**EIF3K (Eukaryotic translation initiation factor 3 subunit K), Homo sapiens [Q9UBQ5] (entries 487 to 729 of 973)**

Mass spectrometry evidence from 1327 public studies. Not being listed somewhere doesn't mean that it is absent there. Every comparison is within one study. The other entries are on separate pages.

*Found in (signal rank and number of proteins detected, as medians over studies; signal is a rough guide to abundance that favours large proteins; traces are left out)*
pericytes (Homo sapiens with Human immunodeficiency virus 1 with Severe acute respiratory syndrome coronavirus 2); rank 1700 of 6500 (1 study)
diffuse intrinsic pontine glioma cells; rank 1300 of 3800 (1 study)
astrocytes (Homo sapiens with Severe acute respiratory syndrome coronavirus 2); rank 1600 of 5600 (1 study)
92-1 cells; rank 1100 of 2900 (1 study)
bronchial epithelial cells; rank 1400 of 4600 (2 studies, 1100 to 1800)
bone marrow; rank 1300 of 3800 (2 studies, 1300 to 1400)
HSC-6 cells; rank 1200 of 3200 (1 study)
stem cell-derived islets; rank 1500 of 4700 (1 study)
pericytes (Homo sapiens with Severe acute respiratory syndrome coronavirus 2); rank 1700 of 6500 (1 study)
intestinal organoid monolayers (Homo sapiens with microbial community); rank 1700 of 6300 (1 study)
dermal fibroblasts; rank 1600 of 5300 (10 studies, middle half 1400 to 2100)
HMC3 cells; rank 1900 of 8100 (2 studies, 1100 to 2700)
differentiated neurons; rank 1200 of 3200 (1 study)
KM12 cells; rank 1600 of 5500 (2 studies, 870 to 2300)
H1688 cells; rank 1000 of 2200 (1 study)
pancreas; rank 1400 of 4400 (4 studies, 1100 to 2300)
SK-N-SH cells (Homo sapiens with Severe acute respiratory syndrome coronavirus 2); rank 1500 of 4600 (1 study)
H1944 cells; rank 1100 of 2700 (1 study)
SK-N-SH cells (Homo sapiens with Japanese encephalitis virus); rank 1200 of 3200 (1 study)
melanoma tumor; rank 1100 of 2700 (1 study)
Ishikawa cells; rank 1600 of 5400 (2 studies, 1200 to 2000)
peripheral blood mononuclear cells; rank 1700 of 5900 (5 studies, 810 to 2800)
podocytes; rank 1100 of 2400 (1 study)
glioma stem cells; rank 2000 of 8500 (2 studies, 1800 to 2200)
ovarian carcinoma; rank 1400 of 4400 (1 study)
kidney tubular epithelial cells; rank 2100 of 9200 (1 study)
cartilage chondrocytes; rank 1200 of 3100 (1 study)
MO3.13 cells; rank 940 of 1800 (4 studies, 770 to 1100)
pancreatic ductal adenocarcinoma cells; rank 830 of 1400 (1 study)
oral squamous cell carcinoma; rank 1500 of 4600 (1 study)
NUGC cells; rank 1000 of 2200 (1 study)
breast tumor; rank 1300 of 3700 (8 studies, middle half 1000 to 1700)
SW1710 cells; rank 1100 of 2500 (1 study)
oral squamous cell carcinoma tissue; rank 900 of 1700 (1 study)
cerebral organoids; rank 1600 of 5400 (9 studies, middle half 970 to 1900)
1BR3-hTERT cells; rank 1900 of 7400 (1 study)
Caco-2 cells (Homo sapiens with Severe acute respiratory syndrome coronavirus 2); rank 1600 of 5100 (4 studies, 850 to 2400)
brainstem organoids; rank 1200 of 3000 (1 study)
granulosa cells; rank 1400 of 4000 (4 studies, 1100 to 1600)
breast; rank 1700 of 5900 (3 studies, 1400 to 2200)
BeWo b30 cells; rank 1400 of 4000 (1 study)
TEX cells; rank 1800 of 6800 (1 study)
RD cells (Homo sapiens with Enterovirus A71); rank 1100 of 2600 (1 study)
thymus; rank 1200 of 3100 (1 study)
MEL202 R625G-DEG cells; rank 2000 of 7900 (1 study)
Capan-2 cells; rank 1100 of 2400 (3 studies, 910 to 1900)
C-28/I2 cells; rank 1400 of 3800 (1 study)
cultured adipocytes; rank 1800 of 6000 (1 study)
dermal lymphatic endothelial cells; rank 1500 of 4600 (1 study)
skull; rank 1500 of 4200 (2 studies, 790 to 2200)
ileum; rank 1400 of 3500 (1 study)
mammary epithelial and breast cancer cell lines; rank 1500 of 4300 (1 study)
RERF-LC-KJ cells; rank 1300 of 3300 (1 study)
C3A cells; rank 1300 of 3400 (1 study)
intestinal epithelial cell monolayers; rank 1700 of 5500 (1 study)
T2 cells; rank 1600 of 4700 (1 study)
craniopharyngioma; rank 1400 of 3600 (1 study)
pancreatic stroma; rank 1000 of 2000 (1 study)
interventricular septum; rank 1700 of 5400 (1 study)
blood platelets; rank 1300 of 3200 (3 studies, 970 to 2400)
iPSC-derived microglia; rank 1900 of 6500 (3 studies, 1100 to 2900)
meningioma; rank 1100 of 2100 (1 study)
choroid plexus organoids; rank 1800 of 6300 (1 study)
lung tumor; rank 1600 of 4700 (5 studies, 1300 to 1900)
HFE cells; rank 950 of 1700 (1 study)
Huh7 cells (Homo sapiens with Dengue virus); rank 990 of 1800 (1 study)
tear fluid; rank 1300 of 3100 (4 studies, 990 to 1400)
iPSC-derived astrocytes (Homo sapiens with JC polyomavirus); rank 2000 of 7600 (1 study)
HFFF-TERT fibroblasts (Homo sapiens with Vaccinia virus); rank 1900 of 6900 (2 studies, 1800 to 2100)
CD4+CCR6+ T cells; rank 1700 of 5000 (1 study)
exocrine pancreas parenchyma; rank 1800 of 5900 (1 study)
heart left ventricle; rank 1500 of 4300 (4 studies, 1400 to 2900)
skeletal muscle; rank 1300 of 2800 (10 studies, middle half 1000 to 1500)
CuFi-5 cells; rank 1400 of 3700 (1 study)
LGG275 astrocytoma cells; rank 1700 of 5300 (1 study)
HFFF-TERT fibroblasts; rank 2000 of 6900 (2 studies, 1800 to 2100)
aortic smooth muscle cells; rank 1700 of 5300 (1 study)
monocytes; rank 1300 of 2900 (4 studies, 860 to 1600)
liver; rank 1600 of 4700 (19 studies, middle half 1600 to 1900)
pancreatic neuroendocrine neoplasm; rank 2000 of 7000 (1 study)
KYSE-270 cells; rank 2200 of 8300 (1 study)
Huh7 cells (Homo sapiens with Poliovirus); rank 1000 of 1800 (1 study)
colorectal tumor; rank 1500 of 4000 (5 studies, 1500 to 1600)
UMRC-2 cells; rank 1200 of 2400 (1 study)
oocytes; rank 1000 of 1900 (1 study)
K029A cells; rank 1900 of 6600 (1 study)
C-33 A cells; rank 880 of 1400 (1 study)
prostate cancer organoids; rank 2000 of 7100 (1 study)
astrocytes (Homo sapiens with Human immunodeficiency virus 1 with Severe acute respiratory syndrome coronavirus 2); rank 1800 of 5600 (1 study)
NCI-H838 cells; rank 1300 of 3100 (1 study)
cervical squamous cell carcinoma cells; rank 1900 of 6300 (1 study)
left ventricle; rank 1700 of 5000 (5 studies, 1300 to 2100)
HFE145 cells; rank 1200 of 2400 (1 study)
pancreatic islets; rank 1600 of 4700 (3 studies, 1000 to 2000)
neural stem cell spheroids; rank 1200 of 2600 (1 study)
reticulocytes; rank 820 of 1200 (1 study)
left atrial appendage; rank 1100 of 2200 (1 study)
Tig120 fibroblasts; rank 1400 of 3500 (1 study)
myocardium; rank 1300 of 2800 (1 study)
fibroblasts (Homo sapiens with Murine respirovirus); rank 2100 of 7300 (1 study)
retinal pigment epithelium; rank 2000 of 7100 (1 study)
iPSC-derived astrocytes; rank 2000 of 6800 (4 studies, 1200 to 4700)
femoral artery; rank 1500 of 3600 (1 study)
NCI-H1568 cells; rank 2100 of 7200 (1 study)
glioblastoma stem cells; rank 1400 of 3400 (1 study)
semen; rank 1000 of 1800 (1 study)
soleus muscle; rank 1700 of 4700 (2 studies, 720 to 2600)
KM12L4a cells; rank 1800 of 5600 (1 study)
olfactory mucosa; rank 1400 of 3300 (1 study)
skeletal muscle fibers; rank 1100 of 2200 (3 studies, 1100 to 1600)
iPSC-derived macrophages; rank 1700 of 4500 (4 studies, 1400 to 2900)
valve interstitial cells; rank 2200 of 7600 (1 study)
anterior lens capsule; rank 1800 of 5500 (1 study)
adipocytes; rank 1500 of 3700 (2 studies, 1200 to 1900)
HepaRG cells; rank 1200 of 2200 (2 studies, 1100 to 1200)
trophectoderm-like cells; rank 2300 of 8600 (1 study)
acute myeloid leukemia cells; rank 1600 of 4300 (1 study)
regulatory T cells; rank 1400 of 3100 (1 study)
MOLT-4 cells; rank 1900 of 5600 (2 studies, 1800 to 1900)
hepatocyte spheroids; rank 1400 of 3200 (3 studies)
skull bone marrow; rank 1700 of 4300 (1 study)
neutrophils; rank 1400 of 3100 (4 studies, 1200 to 1900)
PNT1A cells; rank 1800 of 5300 (1 study)
SiHa cells (Homo sapiens with Human papillomavirus type 16); rank 1600 of 3900 (1 study)
bone marrow stromal stem cells; rank 1500 of 3700 (1 study)
ocular surface; rank 1000 of 1600 (1 study)
right atrium; rank 1800 of 5200 (2 studies, 1700 to 1900)
LNCaP-abl cells; rank 1100 of 1900 (1 study)
umbilical cord blood; rank 1200 of 2200 (1 study)
NCI-H23 cells; rank 1900 of 5400 (2 studies, 1400 to 2400)
bone marrow mesenchymal stem cells; rank 1600 of 4000 (3 studies, 640 to 3000)
colon; rank 1700 of 4400 (6 studies, 1400 to 2400)
conventional CD4+ T cells; rank 1400 of 3000 (1 study)
pericytes; rank 2100 of 6500 (1 study)
TT cells; rank 2300 of 8100 (1 study)
left ventricle myocardium; rank 1400 of 2700 (2 studies, 1100 to 1600)
BJ fibroblasts; rank 1300 of 2500 (1 study)
ascending colon; rank 1200 of 2300 (1 study)
myospheres; rank 1300 of 2500 (1 study)
SK-BR-3 cells; rank 2000 of 5600 (3 studies, 720 to 3000)
glioblastoma primary cells; rank 1500 of 3200 (1 study)
heart; rank 1500 of 3500 (4 studies, 1100 to 1700)
pancreatic tumor epithelium; rank 1500 of 3200 (1 study)
Hep3B2.1-7 cells; rank 2100 of 6600 (1 study)
skin mast cells; rank 1400 of 2900 (1 study)
WM-266-4 cells; rank 1300 of 2500 (1 study)
induced neurons; rank 2000 of 5900 (5 studies, 1000 to 2400)
iPSC-derived neuronal cells; rank 2300 of 7600 (1 study)
amniotic fluid cells; rank 1400 of 2700 (1 study)
LM2 cells; rank 2300 of 7400 (1 study)
prostate; rank 1300 of 2500 (3 studies, 1100 to 1500)
low-grade serous ovarian carcinoma cell lines; rank 2000 of 5500 (1 study)
MRC-5 cells (Homo sapiens with Simian adenovirus Y25 with Severe acute respiratory syndrome coronavirus 2); rank 2100 of 5900 (1 study)
honeycomb cyst airway; rank 1600 of 3500 (1 study)
SW480 and SW620 cells; rank 1600 of 3700 (1 study)
fibroblasts (Homo sapiens with Human betaherpesvirus 5); rank 2200 of 6900 (1 study)
NCH82 cells; rank 1400 of 2600 (1 study)
GSC456 glioblastoma stem cells; rank 2300 of 7000 (1 study)
paraganglioma; rank 1600 of 3500 (1 study)
myoblasts (Homo sapiens with Zika virus); rank 1600 of 3300 (1 study)
H1792 cells; rank 1500 of 2900 (1 study)
mesangial cells; rank 2300 of 6800 (1 study)
VCaP cells; rank 2200 of 6300 (2 studies, 800 to 3500)
internal thoracic artery endothelial cells; rank 1500 of 3000 (1 study)
451Lu cells; rank 1700 of 4000 (1 study)
adipose tissue mast cells; rank 1500 of 3000 (1 study)
HSMM-C3 cells; rank 1800 of 4100 (1 study)
monocytes (Homo sapiens with Zika virus); rank 1500 of 2800 (1 study)
CD3+ T cells; rank 1500 of 3100 (1 study)
coronary artery smooth muscle cells; rank 1700 of 3600 (2 studies, 970 to 2300)
thyroid gland; rank 1800 of 4100 (2 studies, 1300 to 2200)
intermediate monocytes; rank 1800 of 4100 (1 study)
cerebellum; rank 1800 of 3900 (1 study)
visceral adipose tissue; rank 1400 of 2500 (1 study)
occipital artery; rank 1800 of 4200 (1 study)
hepatocytes; rank 1700 of 3500 (7 studies, 1500 to 2100)
PeTa cells; rank 1700 of 3700 (1 study)
MKN45 cells; rank 1400 of 2400 (1 study)
colon mucosa; rank 1700 of 3700 (4 studies, 1400 to 1800)
bile; rank 1300 of 2000 (2 studies, 1200 to 1300)
carotid atherosclerotic plaque; rank 1900 of 4400 (1 study)
iPSC-derived neural cells; rank 2600 of 8300 (1 study)
osteoblasts; rank 2400 of 7100 (1 study)
urothelial cells; rank 2500 of 7500 (1 study)
tumor; rank 2300 of 6200 (1 study)
iris; rank 1500 of 2800 (1 study)
urothelial cells (Homo sapiens with BK polyomavirus); rank 2500 of 7500 (1 study)
UPMM3 cells; rank 1600 of 3200 (1 study)
WI-38 cells; rank 1500 of 2500 (1 study)
RH36 cells; rank 1900 of 4300 (1 study)
occipital cortex; rank 1800 of 3800 (1 study)
OCI cells; rank 1600 of 2900 (1 study)
small airway; rank 1500 of 2600 (1 study)
cancer cell lines; rank 2400 of 6900 (2 studies, 1400 to 3500)
KMS-34 cells; rank 2000 of 4700 (1 study)
SEM cells; rank 2600 of 8100 (1 study)
cortical neurons; rank 1400 of 2200 (1 study)
bone marrow plasma cells; rank 2100 of 4900 (2 studies, 910 to 3200)
N/TERT-1 keratinocytes; rank 2400 of 6900 (1 study)
BT-549 cells; rank 2300 of 5900 (4 studies, 910 to 3100)
brown adipocytes; rank 1600 of 3100 (1 study)
perirhinal cortex; rank 2100 of 4900 (1 study)
Huh7 cells (Homo sapiens with MERS coronavirus); rank 2500 of 6900 (1 study)
HFFF2 cells (Homo sapiens with Human betaherpesvirus 5); rank 2500 of 6800 (1 study)
cardiac fibroblasts; rank 1700 of 3200 (2 studies, 1500 to 1900)
aortic valve; rank 1900 of 3800 (1 study)
pluripotent stem cell-derived neurons; rank 1900 of 4100 (1 study)
PC-3 and PC-3M cells; rank 1500 of 2600 (1 study)
HCA2 fibroblasts; rank 1300 of 2000 (1 study)
platelets; rank 1800 of 3500 (5 studies, 1200 to 2100)
alveolar type 2 epithelial cells; rank 1500 of 2600 (1 study)
pancreatic tumor stroma; rank 1300 of 1900 (1 study)
kidney; rank 1700 of 3200 (3 studies, 1000 to 1900)
blood neutrophils; rank 1900 of 4000 (6 studies, 820 to 2600)
UPMD2 cells; rank 1700 of 3200 (1 study)
medulloblastoma; rank 2700 of 7700 (2 studies, 2100 to 3300)
placental villi (Homo sapiens with Zika virus); rank 1700 of 3200 (1 study)
colon submucosa/wall; rank 1700 of 3000 (1 study)
trigeminal ganglion; rank 1500 of 2300 (1 study)
blood; rank 1800 of 3400 (1 study)
UPMM2 cells; rank 1700 of 3000 (1 study)
parietal cortex; rank 1900 of 3700 (1 study)
D283 Med cells; rank 3100 of 9600 (1 study)
OCI-Ly1 cells; rank 2800 of 7900 (1 study)
RC-K8 cells; rank 2800 of 7800 (1 study)
placental villi; rank 1800 of 3200 (1 study)
cardiac microtissue; rank 1800 of 3300 (1 study)
subcutaneous adipose tissue; rank 2200 of 4800 (2 studies, 2100 to 2400)
KCNR cells; rank 3000 of 8700 (1 study)
Patu-T cells; rank 1700 of 2800 (1 study)
VL-17A cells; rank 2500 of 6100 (1 study)
cortical organoids; rank 2300 of 4900 (3 studies, 1900 to 2900)
Mast97 cells; rank 3000 of 8700 (1 study)
HFFF-TERT fibroblasts (Homo sapiens with Human betaherpesvirus 5); rank 2700 of 7000 (2 studies, 2400 to 3000)
AMO-1 cells; rank 2400 of 5300 (1 study)
temporal artery; rank 2100 of 4200 (1 study)
MAST109 cells; rank 3100 of 8700 (1 study)
iPSC-derived endothelial cells; rank 2700 of 6700 (1 study)
epithelium overlying fibroblastic foci; rank 1700 of 2500 (1 study)
ABC-1 cells; rank 1900 of 3300 (1 study)
renal proximal tubular epithelial cells (Homo sapiens with BK polyomavirus); rank 2900 of 7500 (1 study)
OMM2.3 cells; rank 1900 of 3300 (1 study)
high-grade glioma; rank 2300 of 4600 (1 study)